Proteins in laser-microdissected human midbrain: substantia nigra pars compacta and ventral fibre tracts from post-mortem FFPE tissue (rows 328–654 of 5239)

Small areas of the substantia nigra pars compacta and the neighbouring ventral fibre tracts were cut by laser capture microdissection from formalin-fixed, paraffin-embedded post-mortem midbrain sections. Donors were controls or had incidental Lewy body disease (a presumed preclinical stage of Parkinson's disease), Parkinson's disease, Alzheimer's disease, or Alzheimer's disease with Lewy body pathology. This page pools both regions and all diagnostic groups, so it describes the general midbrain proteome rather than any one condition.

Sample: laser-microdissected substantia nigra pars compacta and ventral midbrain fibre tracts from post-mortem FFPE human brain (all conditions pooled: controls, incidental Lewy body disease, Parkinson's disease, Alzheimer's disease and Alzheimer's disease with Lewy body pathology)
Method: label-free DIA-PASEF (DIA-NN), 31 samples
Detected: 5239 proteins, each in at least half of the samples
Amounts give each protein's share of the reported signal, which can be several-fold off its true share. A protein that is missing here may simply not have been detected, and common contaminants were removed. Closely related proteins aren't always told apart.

gene_name	protein	share (%)
RAB15	Ras-related protein Rab-15	0.057
PRKCB	Protein kinase C beta type	0.057
DLD	Dihydrolipoyl dehydrogenase, mitochondrial	0.057
SDHA	Succinate dehydrogenase [ubiquinone] flavoprotein subunit, mitochondrial	0.057
LAMP2	Lysosome-associated membrane glycoprotein 2	0.056
SLC44A1	Choline transporter-like protein 1	0.056
ATP5ME	ATP synthase F(0) complex subunit e, mitochondrial	0.056
S100A6	Protein S100-A6	0.056
ERMN	Ermin	0.056
PDHA1	Pyruvate dehydrogenase E1 component subunit alpha, somatic form, mitochondrial	0.056
RAB14	Ras-related protein Rab-14	0.055
CAPZB	F-actin-capping protein subunit beta	0.055
HSP90B1	Endoplasmin	0.055
TXN	Thioredoxin	0.054
LMNA	Prelamin-A/C	0.054
ATP2B2	Plasma membrane calcium-transporting ATPase 2	0.054
CAND1	Cullin-associated NEDD8-dissociated protein 1	0.053
ACTG2	Actin, gamma-enteric smooth muscle	0.053
PTPRZ1	Receptor-type tyrosine-protein phosphatase zeta	0.053
MARCKSL1	MARCKS-related protein	0.053
ABAT	4-aminobutyrate aminotransferase, mitochondrial	0.053
TH	Tyrosine 3-monooxygenase	0.053
NDUFA4	Cytochrome c oxidase subunit NDUFA4	0.053
COX7A2	Cytochrome c oxidase subunit 7A2, mitochondrial	0.052
PIP4K2A	Phosphatidylinositol 5-phosphate 4-kinase type-2 alpha	0.052
RAB5B	Ras-related protein Rab-5B	0.052
ACAT1	Acetyl-CoA acetyltransferase, mitochondrial	0.052
SELENBP1	Methanethiol oxidase	0.051
FBXO2	F-box only protein 2	0.051
CMPK1	UMP-CMP kinase	0.051
NAPB	Beta-soluble NSF attachment protein	0.051
VAMP2	Vesicle-associated membrane protein 2	0.051
CD47	Leukocyte surface antigen CD47	0.05
PSMB2	Proteasome subunit beta type-2	0.05
OGDH	2-oxoglutarate dehydrogenase complex component E1	0.05
GDA	Guanine deaminase	0.05
EPB41L1	Band 4.1-like protein 1	0.05
CRYZ	Quinone oxidoreductase	0.049
NAPA	Alpha-soluble NSF attachment protein	0.049
GET3	ATPase GET3	0.049
PTMA	Prothymosin alpha	0.049
PACSIN1	Protein kinase C and casein kinase substrate in neurons protein 1	0.049
RAB11B	Ras-related protein Rab-11B	0.049
HADHB	Trifunctional enzyme subunit beta, mitochondrial	0.049
FABP3	Fatty acid-binding protein, heart	0.049
MTHFD1	C-1-tetrahydrofolate synthase, cytoplasmic	0.049
GSTM2	Glutathione S-transferase Mu 2	0.049
S100A1	Protein S100-A1	0.049
HNRNPK	Heterogeneous nuclear ribonucleoprotein K	0.048
HNRNPD	Heterogeneous nuclear ribonucleoprotein D0	0.048
SH3BGRL3	SH3 domain-binding glutamic acid-rich-like protein 3	0.048
PURA	Transcriptional activator protein Pur-alpha	0.048
WDR1	WD repeat-containing protein 1	0.047
FH	Fumarate hydratase, mitochondrial	0.047
ATP6V1D	V-type proton ATPase subunit D	0.047
AP2M1	AP-2 complex subunit mu	0.047
SLC1A2	Excitatory amino acid transporter 2	0.047
ATP6V0A1	V-type proton ATPase 116 kDa subunit a 1	0.047
NEDD8	Ubiquitin-like protein NEDD8	0.047
PPIB	Peptidyl-prolyl cis-trans isomerase B	0.047
GRHPR	Glyoxylate reductase/hydroxypyruvate reductase	0.047
ADD3	Gamma-adducin	0.046
PGD	6-phosphogluconate dehydrogenase, decarboxylating	0.046
HADHA	Trifunctional enzyme subunit alpha, mitochondrial	0.046
ATP5MG	ATP synthase F(0) complex subunit g, mitochondrial	0.046
MYL6	Myosin light polypeptide 6	0.046
ABHD10	Palmitoyl-protein thioesterase ABHD10, mitochondrial	0.046
PFN1	Profilin-1	0.046
GSTM3	Glutathione S-transferase Mu 3	0.046
CLTA	Clathrin light chain A	0.046
PRRT2	Proline-rich transmembrane protein 2	0.046
SVIP	Small VCP/p97-interacting protein	0.046
CSTB	Cystatin-B	0.046
VDAC3	Non-selective voltage-gated ion channel VDAC3	0.045
GLIPR2	Golgi-associated plant pathogenesis-related protein 1	0.045
SLC2A3	Solute carrier family 2, facilitated glucose transporter member 3	0.045
CCT3	T-complex protein 1 subunit gamma	0.045
SKP1	S-phase kinase-associated protein 1	0.045
BLVRA	Biliverdin reductase A	0.045
AK1	Adenylate kinase isoenzyme 1	0.045
NUDT5	ADP-sugar pyrophosphatase	0.044
APMAP	Adipocyte plasma membrane-associated protein	0.044
CFL2	Cofilin-2	0.044
GSTP1	Glutathione S-transferase P	0.044
NDUFA2	NADH dehydrogenase [ubiquinone] 1 alpha subcomplex subunit 2	0.044
APRT	Adenine phosphoribosyltransferase	0.044
TUBAL3	Tubulin alpha chain-like 3	0.044
EPDR1	Mammalian ependymin-related protein 1	0.044
MAP1LC3B2/MAP1LC3B	Microtubule-associated protein 1 light chain 3 beta 2	0.044
SLC12A2	Solute carrier family 12 member 2	0.044
AK3	GTP:AMP phosphotransferase AK3, mitochondrial	0.044
CAB39L	Calcium-binding protein 39-like	0.044
PNPO	Pyridoxine-5'-phosphate oxidase	0.044
SEPTIN4	Septin-4	0.044
NDUFS8	NADH dehydrogenase [ubiquinone] iron-sulfur protein 8, mitochondrial	0.044
MAPK3	Mitogen-activated protein kinase 3	0.044
PSMA1	Proteasome subunit alpha type-1	0.043
PGM1	Phosphoglucomutase-1	0.043
MAP2	Microtubule-associated protein 2	0.043
SARS1	Serine--tRNA ligase, cytoplasmic	0.043
PLS3	Plastin-3	0.043
NRGN	Neurogranin	0.043
NDRG2	Protein NDRG2	0.043
CADM4	Cell adhesion molecule 4	0.042
NIPSNAP1	Protein NipSnap homolog 1	0.042
TOM1L2	TOM1-like protein 2	0.042
RHOA	Transforming protein RhoA	0.042
SFN	14-3-3 protein sigma	0.042
SEPTIN11	Septin-11	0.042
ALDH4A1	Delta-1-pyrroline-5-carboxylate dehydrogenase, mitochondrial	0.042
PRKCG	Protein kinase C gamma type	0.042
SCARB2	Lysosome membrane protein 2	0.042
TALDO1	Transaldolase	0.042
MIF	Macrophage migration inhibitory factor	0.042
PPP1R7	Protein phosphatase 1 regulatory subunit 7	0.042
AHCYL1	S-adenosylhomocysteine hydrolase-like protein 1	0.042
BLVRB	Flavin reductase (NADPH)	0.042
NDUFA6	NADH dehydrogenase [ubiquinone] 1 alpha subcomplex subunit 6	0.041
AP2A2	AP-2 complex subunit alpha-2	0.041
PHYHIPL	Phytanoyl-CoA hydroxylase-interacting protein-like	0.041
TRAP1	Heat shock protein 75 kDa, mitochondrial	0.041
ACTN4	Alpha-actinin-4	0.041
OMG	Oligodendrocyte-myelin glycoprotein	0.041
IGKC	Immunoglobulin kappa constant	0.04
NAP1L4	Nucleosome assembly protein 1-like 4	0.04
ATP5PD	ATP synthase peripheral stalk subunit d, mitochondrial	0.04
CPPED1	Serine/threonine-protein phosphatase CPPED1	0.04
RPS9	Small ribosomal subunit protein uS4	0.04
ALDH1A1	Aldehyde dehydrogenase 1A1	0.04
DDX39B	Spliceosome RNA helicase DDX39B	0.04
ATP2A2	Sarcoplasmic/endoplasmic reticulum calcium ATPase 2	0.04
RAB5A	Ras-related protein Rab-5A	0.04
PTPA	Serine/threonine-protein phosphatase 2A activator	0.04
PAFAH1B1	Platelet-activating factor acetylhydrolase IB subunit beta	0.04
CLTB	Clathrin light chain B	0.039
TRIM2	Tripartite motif-containing protein 2	0.039
PSMC3	26S proteasome regulatory subunit 6A	0.039
TAGLN3	Transgelin-3	0.039
SEPTIN5	Septin-5	0.039
DCTN2	Dynactin subunit 2	0.039
RPS14	Small ribosomal subunit protein uS11	0.039
CAP1	Adenylyl cyclase-associated protein 1	0.039
NDUFS5	NADH dehydrogenase [ubiquinone] iron-sulfur protein 5	0.039
KPNB1	Importin subunit beta-1	0.039
LSAMP	Limbic system-associated membrane protein	0.039
AQP4	Aquaporin-4	0.039
RAB6B	Ras-related protein Rab-6B	0.039
DCTN1	Dynactin subunit 1	0.039
RAB5C	Ras-related protein Rab-5C	0.039
LLGL1	Lethal(2) giant larvae protein homolog 1	0.039
PSMC1	26S proteasome regulatory subunit 4	0.038
HP	Haptoglobin	0.038
CYC1	Cytochrome c1, heme protein, mitochondrial	0.038
DYNC1I1	Cytoplasmic dynein 1 intermediate chain 1	0.038
TUBGCP6	Gamma-tubulin complex component 6	0.038
CTNND2	Catenin delta-2	0.038
HP1BP3	Heterochromatin protein 1-binding protein 3	0.038
RIDA	2-iminobutanoate/2-iminopropanoate deaminase	0.038
SUCLA2	Succinate--CoA ligase [ADP-forming] subunit beta, mitochondrial	0.038
NDUFB4	NADH dehydrogenase [ubiquinone] 1 beta subcomplex subunit 4	0.038
CAPN1	Calpain-1 catalytic subunit	0.038
SYNGR3	Synaptogyrin-3	0.038
ATP6V1G2	V-type proton ATPase subunit G 2	0.038
PSMC5	26S proteasome regulatory subunit 8	0.037
ARL6IP5	PRA1 family protein 3	0.037
MT-ND4	NADH-ubiquinone oxidoreductase chain 4	0.037
SEPTIN9	Septin-9	0.037
NDUFV1	NADH dehydrogenase [ubiquinone] flavoprotein 1, mitochondrial	0.037
GAP43	Neuromodulin	0.037
ETFB	Electron transfer flavoprotein subunit beta	0.037
OLA1	Obg-like ATPase 1	0.037
CLU	Clusterin	0.037
SFXN1	Sideroflexin-1	0.036
BSG	Basigin	0.036
CA1	Carbonic anhydrase 1	0.036
ADD2	Beta-adducin	0.036
SLC44A2	Choline transporter-like protein 2	0.036
SLC2A1	Solute carrier family 2, facilitated glucose transporter member 1	0.036
ANLN	Anillin	0.036
SOD2	Superoxide dismutase [Mn], mitochondrial	0.036
MYO1D	Unconventional myosin-Id	0.036
AKR1B1	Aldo-keto reductase family 1 member B1	0.036
VPS35	Vacuolar protein sorting-associated protein 35	0.036
RAB18	Ras-related protein Rab-18	0.036
IGHA1	Immunoglobulin heavy constant alpha 1	0.036
UQCRB	Cytochrome b-c1 complex subunit 7	0.036
RAB3A	Ras-related protein Rab-3A	0.036
IGHG1	Immunoglobulin heavy constant gamma 1	0.035
NDUFS2	NADH dehydrogenase [ubiquinone] iron-sulfur protein 2, mitochondrial	0.035
RPS3	Small ribosomal subunit protein uS3	0.035
RAN	GTP-binding nuclear protein Ran	0.035
PDYN	Proenkephalin-B	0.035
DPYSL4	Dihydropyrimidinase-related protein 4	0.035
HSPA4	Heat shock 70 kDa protein 4	0.035
CADM2	Cell adhesion molecule 2	0.035
SDHB	Succinate dehydrogenase [ubiquinone] iron-sulfur subunit, mitochondrial	0.035
SYNJ1	Synaptojanin-1	0.034
PIN1	Peptidyl-prolyl cis-trans isomerase NIMA-interacting 1	0.034
S100A13	Protein S100-A13	0.034
CCT6A	T-complex protein 1 subunit zeta	0.034
PAICS	Bifunctional phosphoribosylaminoimidazole carboxylase/phosphoribosylaminoimidazole succinocarboxamide synthetase	0.034
COL1A1	Collagen alpha-1(I) chain	0.034
CLIC4	Chloride intracellular channel protein 4	0.034
ACTR2	Actin-related protein 2	0.034
RALA	Ras-related protein Ral-A	0.034
IDH3G	Isocitrate dehydrogenase [NAD] subunit gamma, mitochondrial	0.034
COL4A2	Collagen alpha-2(IV) chain	0.034
CCT2	T-complex protein 1 subunit beta	0.034
MGST3	Glutathione S-transferase 3, mitochondrial	0.034
RPL13	Large ribosomal subunit protein eL13	0.034
ATP5PF	ATP synthase peripheral stalk subunit F6, mitochondrial	0.034
SLC6A11	Sodium- and chloride-dependent GABA transporter 3	0.034
CADM3	Cell adhesion molecule 3	0.033
EEF2	Elongation factor 2	0.033
KBTBD11	Kelch repeat and BTB domain-containing protein 11	0.033
IMMT	MICOS complex subunit MIC60	0.033
SLC4A4	Electrogenic sodium bicarbonate cotransporter 1	0.033
SCG2	Secretogranin-2	0.033
LGALS3BP	Galectin-3-binding protein	0.033
NME1	Nucleoside diphosphate kinase A	0.033
HNRNPA1	Heterogeneous nuclear ribonucleoprotein A1	0.033
ATP6V0D1	V-type proton ATPase subunit d 1	0.032
GAD2	Glutamate decarboxylase 2	0.032
PC	Pyruvate carboxylase, mitochondrial	0.032
MYO5A	Unconventional myosin-Va	0.032
HINT1	Adenosine 5'-monophosphoramidase HINT1	0.032
ETFA	Electron transfer flavoprotein subunit alpha, mitochondrial	0.032
PFKL	ATP-dependent 6-phosphofructokinase, liver type	0.032
BSCL2	Seipin	0.032
NDUFA9	NADH dehydrogenase [ubiquinone] 1 alpha subcomplex subunit 9, mitochondrial	0.032
RAP1GDS1	Rap1 GTPase-GDP dissociation stimulator 1	0.032
GLS	Glutaminase kidney isoform, mitochondrial	0.031
DNM1L	Dynamin-1-like protein	0.031
ATIC	Bifunctional purine biosynthesis protein ATIC	0.031
EPHX1	Epoxide hydrolase 1	0.031
KRAS	GTPase KRas	0.031
RAB35	Ras-related protein Rab-35	0.031
ENOPH1	Enolase-phosphatase E1	0.031
ATP2B4	Plasma membrane calcium-transporting ATPase 4	0.031
RPS28	Small ribosomal subunit protein eS28	0.031
MAP2K1	Dual specificity mitogen-activated protein kinase kinase 1	0.031
TLN2	Talin-2	0.031
FKBP1A	Peptidyl-prolyl cis-trans isomerase FKBP1A	0.031
SLC1A4	Neutral amino acid transporter A	0.031
NDUFA10	NADH dehydrogenase [ubiquinone] 1 alpha subcomplex subunit 10, mitochondrial	0.031
CPLX1	Complexin-1	0.031
DCLK1	Serine/threonine-protein kinase DCLK1	0.031
CST3	Cystatin-C	0.031
PDXK	Pyridoxal kinase	0.031
CCDC50	Coiled-coil domain-containing protein 50	0.03
FGF1	Fibroblast growth factor 1	0.03
SAR1A	Small COPII coat GTPase SAR1A	0.03
MYH9	Myosin-9	0.03
CTSB	Cathepsin B	0.03
NAPG	Gamma-soluble NSF attachment protein	0.03
RPSA	Small ribosomal subunit protein uS2	0.03
HEBP1	Heme-binding protein 1	0.03
KCTD12	BTB/POZ domain-containing protein KCTD12	0.03
PLEKHB1	Pleckstrin homology domain-containing family B member 1	0.03
ALAD	Delta-aminolevulinic acid dehydratase	0.03
NDUFA5	NADH dehydrogenase [ubiquinone] 1 alpha subcomplex subunit 5	0.03
MAOA	Amine oxidase [flavin-containing] A	0.03
ALDH1L1	Cytosolic 10-formyltetrahydrofolate dehydrogenase	0.03
AHCY	Adenosylhomocysteinase	0.03
RTN3	Reticulon-3	0.03
H2BC11	Histone H2B type 1-J	0.03
CDC42	Cell division control protein 42 homolog	0.03
HSPH1	Heat shock protein 105 kDa	0.029
NECAP1	Adaptin ear-binding coat-associated protein 1	0.029
GPX1	Glutathione peroxidase 1	0.029
DARS1	Aspartate--tRNA ligase, cytoplasmic	0.029
ASAH1	Acid ceramidase	0.029
NCEH1	Neutral cholesterol ester hydrolase 1	0.029
CPLX2	Complexin-2	0.029
RPS16	Small ribosomal subunit protein uS9	0.029
P4HB	Protein disulfide-isomerase	0.029
PGRMC1	Membrane-associated progesterone receptor component 1	0.029
ARPC5L	Actin-related protein 2/3 complex subunit 5-like protein	0.029
BCAS1	Breast carcinoma-amplified sequence 1	0.029
OXCT1	Succinyl-CoA:3-ketoacid coenzyme A transferase 1, mitochondrial	0.029
ENDOD1	Endonuclease domain-containing 1 protein	0.029
PRKAR2A	cAMP-dependent protein kinase type II-alpha regulatory subunit	0.029
VAPA	Vesicle-associated membrane protein-associated protein A	0.029
PRAF2	PRA1 family protein 2	0.029
MYH10	Myosin-10	0.029
ACP1	Low molecular weight phosphotyrosine protein phosphatase	0.029
MTCL2	Microtubule cross-linking factor 2	0.029
MACF1	Microtubule-actin cross-linking factor 1, isoforms 1/2/3/4/5	0.029
MYL12B/MYL12A	Myosin regulatory light chain 12B	0.028
SH3BGRL2	SH3 domain-binding glutamic acid-rich-like protein 2	0.028
PGM2L1	Glucose 1,6-bisphosphate synthase	0.028
ARPC3	Actin-related protein 2/3 complex subunit 3	0.028
HACD3	Very-long-chain (3R)-3-hydroxyacyl-CoA dehydratase 3	0.028
PPME1	Protein phosphatase methylesterase 1	0.028
GNA11	Guanine nucleotide-binding protein subunit alpha-11	0.028
CDK5	Cyclin-dependent kinase 5	0.028
IDH3B	Isocitrate dehydrogenase [NAD] subunit beta, mitochondrial	0.028
CCT4	T-complex protein 1 subunit delta	0.028
CAP2	Adenylyl cyclase-associated protein 2	0.028
VPS4B	Vacuolar protein sorting-associated protein 4B	0.028
RPS18	Small ribosomal subunit protein uS13	0.028
SLC32A1	Vesicular inhibitory amino acid transporter	0.028
LAMC1	Laminin subunit gamma-1	0.028
COTL1	Coactosin-like protein	0.028
TOLLIP	Toll-interacting protein	0.028
TXNL1	Thioredoxin-like protein 1	0.028
LAMP5	Lysosome-associated membrane glycoprotein 5	0.027
SH3GLB2	Endophilin-B2	0.027
NCKAP1	Nck-associated protein 1	0.027
TBCB	Tubulin-folding cofactor B	0.027
TBCA	Tubulin-specific chaperone A	0.027
RPL6	Large ribosomal subunit protein eL6	0.027
PYGM	Glycogen phosphorylase, muscle form	0.027
RPL18	Large ribosomal subunit protein eL18	0.027
EHD3	EH domain-containing protein 3	0.027
LGI3	Leucine-rich repeat LGI family member 3	0.027
DMTN	Dematin	0.027
PLD3	5'-3' exonuclease PLD3	0.027
EIF5A	Eukaryotic translation initiation factor 5A-1	0.027
GPD1	Glycerol-3-phosphate dehydrogenase [NAD(+)], cytoplasmic	0.027
PPP2R2A	Serine/threonine-protein phosphatase 2A 55 kDa regulatory subunit B alpha isoform	0.027
ACTR1A	Alpha-centractin	0.027
GPX4	Phospholipid hydroperoxide glutathione peroxidase GPX4	0.027
NDUFB5	NADH dehydrogenase [ubiquinone] 1 beta subcomplex subunit 5, mitochondrial	0.027
PRKACB	cAMP-dependent protein kinase catalytic subunit beta	0.026
NSFL1C	NSFL1 cofactor p47	0.026
LONP1	Lon protease homolog, mitochondrial	0.026